**Arabidopsis thaliana PDS5E, Sister chromatid cohesion protein PDS5 homolog E**

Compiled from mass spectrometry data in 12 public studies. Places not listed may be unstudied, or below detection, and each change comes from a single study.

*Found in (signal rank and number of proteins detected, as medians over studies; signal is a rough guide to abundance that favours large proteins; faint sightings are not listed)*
* embryo	rank 320 of 1900 (1 study)
* cell suspension culture	rank 3000 of 4800 (1 study)
* seed	rank 4000 of 7800 (1 study)
* seedling	rank 3300 of 5300 (2 studies, 2900 to 3700)
* whole plant	rank 5700 of 10000 (1 study)

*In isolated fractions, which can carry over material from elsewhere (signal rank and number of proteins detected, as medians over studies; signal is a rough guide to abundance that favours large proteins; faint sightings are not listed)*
* leaf, cell wall	rank 650 of 2300 (1 study)

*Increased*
* Cvi-0 vs Col-0, imbibed seeds, polysomal fraction, in seeds of Arabidopsis thaliana accession Cvi-0 vs seeds of Arabidopsis thaliana accession Col-0: 3.8-fold (n=3)
* nitrogen starvation vs control with nitrogen, in atg7 knockout, in Arabidopsis thaliana plants: 3.4-fold (n=4)

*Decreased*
* 150 mM NaCl for 2 days vs untreated, in Col-0, in seedlings of Arabidopsis thaliana Col-0: quantified only in Col-0 control (n=3)

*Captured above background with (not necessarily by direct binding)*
* histone H2B-TurboID pull-down vs nuclear TurboID-YFP control, in biotin-labelled streptavidin pull-downs from transgenic Arabidopsis thaliana seedlings expressing nuclear TurboID-YFP: 8.4-fold (n=3)
* CHR4 pull-down vs YFP alone, in GFP-trap pull-downs from nuclei of Arabidopsis thaliana shoot tissue: 5.2-fold (n=3)

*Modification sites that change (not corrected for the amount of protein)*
* S333 phosphorylation (Q9S9P0): phosphate vs phosphate-starved, in Arabidopsis thaliana suspension cell cultures: quantified only in starved (n=4)
* S333 phosphorylation (Q9S9P0): phosphite vs phosphate-starved, in Arabidopsis thaliana suspension cell cultures: 2.9-fold lower (n=3)
* S665 phosphorylation (Q9S9P0): phosphite vs phosphate-starved, in Arabidopsis thaliana suspension cell cultures: 2.8-fold lower (n=3)
* T325 phosphorylation (Q9S9P0): phosphate vs phosphate-starved, in Arabidopsis thaliana suspension cell cultures: quantified only in starved (n=4)
* T325 phosphorylation (Q9S9P0): phosphite vs phosphate-starved, in Arabidopsis thaliana suspension cell cultures: 3.2-fold lower (n=3)